== SATB1 (DNA-binding protein SATB1) in Homo sapiens ==

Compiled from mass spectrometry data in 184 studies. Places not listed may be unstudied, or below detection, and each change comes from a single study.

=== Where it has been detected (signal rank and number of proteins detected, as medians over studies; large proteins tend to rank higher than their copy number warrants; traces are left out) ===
  CD4+ CAR-T cells: #410 of 5100 (1 study)
  KBM-7 cells: #570 of 7500 (1 study)
  OCI-AML3 cells: #450 of 4300 (3 studies, 340 to 480)
  MM6 cells: #540 of 5900 (1 study)
  THP-1 cells (Homo sapiens with Semliki Forest virus): #550 of 4900 (1 study)
  thymus: #500 of 3100 (1 study)
  CD8+ CAR-T cells: #800 of 6400 (1 study)
  Mono-Mac-6 cells: #790 of 6000 (1 study)
  U937 cells: #830 of 5800 (5 studies, 560 to 1500)
  MV4-11 cells: #890 of 6300 (6 studies, 710 to 4200)
  OCI-AML2 cells: #850 of 5200 (2 studies, 590 to 1100)
  SEM cells: #1100 of 8100 (1 study)
  CD4+ T cells: #940 of 5200 (4 studies, 490 to 1400)
  ML-2 cells: #1100 of 5800 (1 study)
  U1 cells (Homo sapiens with Human immunodeficiency virus 1): #1200 of 6400 (1 study)
  OCI-AML5 cells: #1200 of 5900 (1 study)
  Jurkat cells: #1200 of 6200 (17 studies, middle half 790 to 1900)
  LS1034 cells: #1400 of 7900 (1 study)
  AML cells: #1200 of 5700 (3 studies, 910 to 3900)
  THP-1 cells: #1200 of 5000 (16 studies, middle half 630 to 1500)
  MOLM-13 cells: #1200 of 4800 (4 studies, 450 to 4000)
  naive T cells: #1200 of 5400 (1 study)
  ME-1 cells: #1300 of 5800 (1 study)
  KM12 cells: #1400 of 6700 (1 study)
  Flp-In T-REx 293 cells: #1700 of 8300 (1 study)
  cancer cell lines: #1600 of 7300 (1 study)
  IMR-32 cells: #1100 of 3200 (1 study)
  KG-1a cells: #1500 of 6000 (1 study)
  MOLT-4 cells: #1500 of 5600 (2 studies, 1200 to 1700)
  KCNR cells: #1900 of 8700 (1 study)
  activated CD4+ T cells: #1300 of 3400 (1 study)
  pancreatic cancer cells: #1400 of 4000 (1 study)
  KG-1 cells: #1700 of 6000 (1 study)
  induced regulatory T cells: #1300 of 3500 (1 study)
  COR-L24 cells: #2100 of 8500 (1 study)
  RS4;11 cells: #1800 of 5800 (1 study)
  Kasumi-1 cells: #1600 of 4500 (3 studies, 920 to 1800)
  SKM-1 cells: #1900 of 6000 (1 study)
  LS174T cells: #1900 of 6000 (1 study)
  T cells: #1500 of 3900 (6 studies, 610 to 2900)
  CD8+ T cells: #1300 of 2600 (1 study)
  memory T cells: #1900 of 5500 (1 study)
  PL-21 cells: #1900 of 5700 (1 study)
  EOL-1 cells: #1900 of 5900 (1 study)
  Merkel cell carcinoma xenograft tumor (Homo sapiens with Mus musculus): #2700 of 11000 (1 study)
  SK-N-BE(2) cells (Homo sapiens with Human alphaherpesvirus 3): #2000 of 5600 (1 study)
  WaGa cells (Homo sapiens with Merkel cell polyomavirus): #1700 of 4200 (1 study)
  MKL-1 cells (Homo sapiens with Merkel cell polyomavirus): #1800 of 3900 (1 study)
  T-ALL cells: #1300 of 2100 (1 study)
  peripheral blood AML blasts: #2200 of 5500 (1 study)
  umbilical cord blood: #1400 of 2200 (1 study)
  peripheral blood leukemia cells: #2200 of 5600 (3 studies, 1700 to 2600)
  SK-N-BE(2) cells: #2400 of 6600 (2 studies, 2100 to 2700)
  peripheral blood mononuclear cells: #2500 of 6300 (3 studies, 2400 to 4300)
  Mast97 cells: #3000 of 8700 (1 study)
  KM12L4a cells: #2500 of 5600 (1 study)
  A2780 cells: #2900 of 7600 (2 studies, 2600 to 3300)
  peripheral blood leukocytes: #2200 of 4100 (1 study)
  T47D cells: #2700 of 6400 (2 studies, 740 to 4700)
  leukemic stem/progenitor cells: #3000 of 7800 (1 study)
  CD3+ T cells: #1900 of 3100 (1 study)
  PeTa cells: #2100 of 3700 (1 study)
  HEL cells: #2600 of 5500 (1 study)
  HL-60 cells: #2700 of 5500 (4 studies, 460 to 2900)
  MAST109 cells: #3400 of 8700 (1 study)
  NB4 cells: #2800 of 6000 (1 study)
  conventional CD4+ T cells: #2000 of 3000 (1 study)
  HAP1 cells: #3200 of 7200 (7 studies, 1300 to 4700)
  T-REx-293 cells: #3600 of 8900 (1 study)
  blastocyst: #3000 of 5800 (1 study)
  THP-1 macrophages: #3000 of 5500 (5 studies, 1500 to 3500)
  2-cell embryo: #3200 of 6100 (1 study)
  SET-2 cells: #3200 of 5900 (1 study)
  HEK293 Flp-In cells: #3900 of 8400 (1 study)
  AML blasts: #3000 of 5000 (1 study)
  mobilized peripheral blood CD34+ cells: #3900 of 8300 (1 study)
  THP-1 macrophages (Homo sapiens with Vaccinia virus): #3700 of 7200 (1 study)
  CD34+ bone marrow cells: #2800 of 4100 (1 study)
  CD34+ hematopoietic stem/progenitor cells: #3700 of 7000 (1 study)
  SH-SY5Y cells: #4100 of 8600 (8 studies, middle half 3300 to 5100)
  Flp-In 293 cells: #3900 of 7700 (1 study)
  acute myeloid leukemia cells: #2900 of 4300 (1 study)
  MEG-01 cells: #3800 of 7300 (2 studies, 3500 to 4200)
  HEK293T cells: #3900 of 7400 (9 studies, middle half 3200 to 4300)
  PLB-985 cells: #3500 of 5900 (1 study)
  NB1 cells: #4200 of 8300 (2 studies, 3200 to 5300)
  KM12SM cells: #3800 of 6700 (1 study)
  1321N1 cells: #4800 of 11000 (1 study)
  embryoid bodies: #4600 of 9500 (1 study)
  colorectal cancer organoids: #3800 of 6400 (1 study)
  KM12C cells: #4000 of 6800 (1 study)
  HT-29 cells: #4000 of 6800 (1 study)
  HEL92.1.7 cells: #3800 of 5800 (1 study)
  HEK293 cells: #4200 of 7100 (11 studies, middle half 3500 to 4500)
  mesenchymal stem cells: #4400 of 7500 (1 study)
  iPSC-derived cardiomyocytes: #5400 of 11000 (1 study)
  HT-1080 cells: #4900 of 8900 (1 study)
  MCF7 and T47D cells: #4500 of 7400 (1 study)
  LS180 cells: #5500 of 11000 (1 study)
  U2OS cells: #4900 of 8000 (1 study)
  hESC-derived organoids: #4800 of 7200 (1 study)
  colon organoids: #5000 of 7500 (1 study)
  HCT116 cells: #6200 of 11000 (1 study)
  lymphoma cell lines: #6300 of 9100 (1 study)
  Huh7 cells: #7500 of 11000 (1 study)

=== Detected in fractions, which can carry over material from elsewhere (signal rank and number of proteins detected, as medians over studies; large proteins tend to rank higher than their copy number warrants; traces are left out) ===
  KBM-7 cells, chromatin: #370 of 3200 (1 study)
  HEK293F cells, nucleus: #860 of 5100 (1 study)
  HAP1 cells, nucleus: #640 of 2400 (1 study)
  LS1034 cells, culture medium: #1000 of 5700 (1 study)
  HEK293 cells, chromatin: #960 of 4500 (1 study)

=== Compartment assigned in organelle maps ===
  nucleus: NCI-H2009 cells, HEK293 cells
  chromatin: THP-1 cells
  nucleosol: NCI-H322 cells

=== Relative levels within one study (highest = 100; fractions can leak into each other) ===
  T47D cells 100, MDA-MB-157 cells 18, HCC1143 cells 10, HCC38 cells 10, down to CAL-51 cells 8
  HCC1599 cells 100, HCC1937 cells 19, SUM185PE cells 19, HCC2157 cells 19, down to MDA-MB-468 cells 17
  RKO cells 100, induced pluripotent stem cells 51, HT-29 cells 42
  KOPN-8 cells cell surface 100, BEL-1 cells cell surface 43, REH cells cell surface 32, SEM cells cell surface 25
  OCI-AML3 cells 100, MM6 cells 90, MV4-11 cells 71, THP-1 cells 69, down to UT-7 cells 1
  COG-LL-317 cells 100, HPB-ALL cells 95, CCRF-CEM cells 74, SEM cells 52, down to COG-LL-402h cells 9
  HPB-ALL cells 100, Jurkat cells 74, COG-LL-332h cells 60, MOLT-4 cells 56, down to MOLT-14 cells 17
  COR-L24 cells 100, TT cells 13, SU.86.86 cells 9, KYSE-270 cells 3
  Jurkat cells 100, HEK293T cells 16, CAL-33 cells 6, SK-N-AS cells 3
  Jurkat cells 100, LPS141 cells 3
  NOMO-1 cells 100, K562 cells 17, MOLM-16 cells 11

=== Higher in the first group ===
  primary B cells isolated from human peripheral blood and cultured; EBV infection (2 days) vs uninfected: 2.7× (n=3)
  primary B cells isolated from human peripheral blood and cultured; EBV infection (4 days) vs uninfected: 1.7× (n=3)
  human CD4+ T cells isolated from peripheral blood; anti-CD3/CD28 activation (12 h) vs unstimulated: 2.6× (n=3)
  H9 human embryonic stem cells differentiating into induced neurons by NGN2 induction; day 8 vs day 0 of neuronal differentiation: 1.7× (n=2)
  H9 human embryonic stem cells differentiating into induced neurons by NGN2 induction; day 10 vs day 0 of neuronal differentiation: 1.3× (n=2)
  human JMSU1 bladder cancer cells; erdafitinib-resistant vs parental: 1.6× (n=3)
  IL-2 expanded human MAIT cells isolated from blood and cultured; stimulation (anti-CD3/CD28, IL-12, IL-18, 18 h) vs IL-2 only: 2.2× (n=4)
  human SK-N-BE2 neuroblastoma cells expressing Cas9; MPP8 knockout vs non-targeting control: quantified only in MPP8 knockout (n=3)
  in vitro stimulated primary human T cells; chronic vs acute stimulation at day 6: 4.3× (n=3)

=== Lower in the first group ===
  primary B cells isolated from human peripheral blood and cultured; EBV infection (28 days) vs uninfected: 2.6× (n=3)
  differentiated epithelial cells of human colon organoids grown in vitro vs stem cells of human colon organoids grown in vitro; differentiated cells vs stem cells: 1.9× (n=3)
  10-week cortical organoids differentiated from human induced pluripotent stem cells vs human induced pluripotent stem cells (UCLiOO017-A-1 line); cortical organoids (IDMA medium) vs undifferentiated iPSCs: quantified only in iPSC (n=3)
  human HAP1 cells; NAA30 knockout vs wild type: 6.3× (n=4)
  human HEK293 wild-type cells; hypoxia (1% O2, 1 week) vs normoxia (21% O2): 2.1× (n=3)
  human HL-60 acute myeloid leukemia cells; venetoclax-azacitidine resistant subline vs parental: 3.2× (n=4)
  human HT-1080 fibrosarcoma cells; RSL3 vs vehicle (DMSO): 1.4× (n=3)
  human Huh7 hepatoma cells; 10 mM FAC with copper vs untreated: 1.6× (n=4)
  human iPSC-derived cells carrying doxycycline-inducible NGN2, cultured feeder-free; day 7 of neuronal induction vs undifferentiated iPSCs: 5.6× (n=3)
  human KOLF2.1J iPSCs differentiated into neurons in culture; day 3 of neuronal differentiation vs undifferentiated iPSCs: 2.1× (n=5)
  human KOLF2.1J iPSCs differentiated into neurons in culture; day 7 of neuronal differentiation vs undifferentiated iPSCs: 4.9× (n=5)
  human MOLM-13 acute myeloid leukemia cells; 0.5 µM decitabine vs untreated: 1.8× (n=4)
  human MOLM-13 acute myeloid leukemia cells; 0.5 µM azacytidine vs untreated: 1.5× (n=4)
  human MOLM-14 acute myeloid leukemia cells; 100 nM crenolanib vs DMSO control: 1.8× (n=3)
  human MOLM-14 acute myeloid leukemia cells; crenolanib plus HPI-1 combination vs DMSO control: 1.6× (n=3)
  human PaTu-8902 pancreatic cancer cells; 5 uM brequinar (7 days) vs DMSO: 1.5× (n=3)
  human SEM B-cell acute lymphoblastic leukemia cells carrying an auxin-inducible degron on CTCF; CTCF degradation by IAA (48 h) vs untreated: 1.3× (n=3)
  human SH-SY5Y neuroblastoma cells; FT671 vs DMSO, undifferentiated: 2.1× (n=3)
  human SH-SY5Y neuroblastoma cells; differentiation for 10 days vs undifferentiated, wild type: 2× (n=3)
  undifferentiated human THP-1 monocytic cells; 20 nm ammonium gold nanoparticles (15 µg/mL, 24 h) vs untreated: 1.9× (n=3)
  human THP-1 monocytic cells; LPS (100 ng/ml, 24 h) vs untreated: 1.9× (n=3)
  PMA-differentiated human THP-1 macrophages vs human THP-1 cells; PMA-differentiated M0 macrophages vs undifferentiated THP-1 monocytes: 6.9× (n=3)
  human U1 promonocytic cells latently infected with HIV-1; prostratin vs untreated: 1.8× (n=3)
  human U1 promonocytic cells latently infected with HIV-1; DON vs untreated: 1.3× (n=3)
  human U1 promonocytic cells latently infected with HIV-1; DON plus prostratin vs untreated: 1.3× (n=3)
  human U251 glioblastoma cells under continuous temozolomide treatment; temozolomide for 10 days vs untreated: 2.6× (n=5)
  human U251 glioblastoma cells under continuous temozolomide treatment; temozolomide for 13 days vs untreated: 1.6× (n=5)
  human U937 promonocytic cells; prostratin vs untreated: 1.6× (n=3)
  human U937 promonocytic cells; DON vs untreated: 1.5× (n=3)
  human U937 promonocytic cells; DON plus prostratin vs untreated: 1.7× (n=3)
  human WaGa Merkel cell carcinoma cells; TA shRNA knockdown vs no knockdown, both with doxycycline for 9 days: 1.7× (n=3)

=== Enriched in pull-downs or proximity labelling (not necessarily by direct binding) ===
  BirA fusion streptavidin pull-downs from human CTV-1 cells; PU.1-BirA vs NLS-BirA: 6.7× (n=3)
  BirA fusion streptavidin pull-downs from human CTV-1 cells; PU.1 ΔQ-BirA vs NLS-BirA: 4.4× (n=3)
  RNA pull-downs from nuclear extract of human cultured cells; modified AMANZI A RNA pull-down vs sense control RNA pull-down: quantified only in AMANZI A modified (n=3)
  RNA pull-downs from nuclear extract of human cultured cells; AMANZI G RNA pull-down vs sense control RNA pull-down: quantified only in AMANZI G (n=3)
  streptavidin pull-downs from human HEK293 cells; EHMT2-BirA*Flag pull-down vs BirA*Flag alone: quantified only in EHMT2 BioID (n=3)
  pull-downs from the cytoplasmic fraction of DSP-crosslinked human HEK293-F cells; anti-CCT3 IP vs mock IgG IP, cytoplasmic fraction: quantified only in cytoplasm CCT3 (n=4)
  pull-downs from the nuclear fraction of DSP-crosslinked human HEK293-F cells; anti-CCT3 IP vs mock IgG IP, nuclear fraction: quantified only in nucleus CCT3 (n=4)
  streptavidin pull-downs from human HEK293T cells transiently expressing BirA* fusion proteins; BirA*-LSD1 pull-down vs BirA*-NLS: quantified only in LSD1 bait (n=3)
  streptavidin pull-downs from human HEK293T cells transiently expressing BirA* fusion proteins; HDAC1-BirA* pull-down vs BirA*-NLS: quantified only in HDAC1 bait (n=3)
  streptavidin pull-downs of biotinylated proteins from human HEK293T cells expressing miniTurbo fusions; MAFG miniTurbo pull-down (DMSO) vs NLS-miniTurbo control: quantified only in MAFG DMSO (n=2)
  ChIP pull-downs of crosslinked chromatin from human Jurkat cells; MYB ChIP vs IgG ChIP, both DMSO-treated: 3.7× (n=4)
  ChIP pull-downs of crosslinked chromatin from human Jurkat cells; MYB ChIP vs IgG ChIP, both dTAG-treated: 3.9× (n=4)
  SMANTIS antisense-oligonucleotide pull-downs from UV-crosslinked human THP-1 monocytic cells; SMANTIS pulldown in NTC cells vs SMANTIS knockout cells: 2.4× (n=4)

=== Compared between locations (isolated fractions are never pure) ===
  Homo sapiens CD4+ T cells; nucleus vs cytosol, resting cells: 6.6× higher (n=3)
  Homo sapiens HEK293F cells; nuclear fraction vs cytoplasmic fraction: 8.3× higher (n=4)
  extracellular vesicles from conditioned medium of human Jurkat cells; 30,000 g pellet vs 10,000 g pellet: 1.7× lower (n=3)
  extracellular vesicles from conditioned medium of human Jurkat cells; 100,000 g pellet vs 10,000 g pellet: 1.8× lower (n=3)
  Homo sapiens; RKO cells vs iPSCs: 2× higher (n=3)

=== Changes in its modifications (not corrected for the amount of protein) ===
  S38 phosphorylation (Q01826): human Jurkat T cells; activation for 18 h vs unstimulated: 2.2× lower (n=3)
  S38 phosphorylation (Q01826): human pancreatic ductal adenocarcinoma cells; copanlisib plus subasumstat (24 h) vs vehicle control (24 h): 1.9× lower (n=3)
  S38 phosphorylation (Q01826): human pluripotent stem cells differentiating into cerebral organoids; 4 days vs 0 min of differentiation: 1.5× lower (n=4)
  S47 phosphorylation (Q01826): human Jurkat T cells; activation for 6 h vs unstimulated: 2.3× higher (n=3)
  S633 phosphorylation (Q01826): human MIA PaCa-2 pancreatic cancer cells; MRTX1257 (24 h) vs DMSO: 1.4× lower (n=4)
  S637 phosphorylation (Q01826): human Jurkat T cells; activation for 18 h vs unstimulated: 1.8× lower (n=3)
  T401 phosphorylation (Q01826): human DLD-1 cells; 10% serum (10 min) vs untreated: 10× higher (n=4)
  T630 phosphorylation (Q01826): human Jurkat T cells; activation for 6 h vs unstimulated: 2.3× lower (n=3)